# hCG_2005638 HCG2005638, isoform CRA_c, Homo sapiens

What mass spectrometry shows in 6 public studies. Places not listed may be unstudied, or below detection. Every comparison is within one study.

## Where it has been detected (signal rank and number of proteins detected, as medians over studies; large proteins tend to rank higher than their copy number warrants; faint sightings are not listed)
  SEM cells [no. 270 of 8100 (1 study)]
  MAST109 cells [no. 480 of 8700 (1 study)]
  Mast97 cells [no. 500 of 8700 (1 study)]
  KCNR cells [no. 530 of 8700 (1 study)]
  liver microtissues [no. 370 of 1300 (1 study)]
  coronary artery smooth muscle cells [no. 680 of 3600 (2 studies, 660 to 690)]

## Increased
  interleukin-4 (M2a polarisation) vs M-CSF-only control [surface proteins of human monocyte-derived macrophages differentiated in culture from CD14+ blood monocytes]: 2-fold (n=2)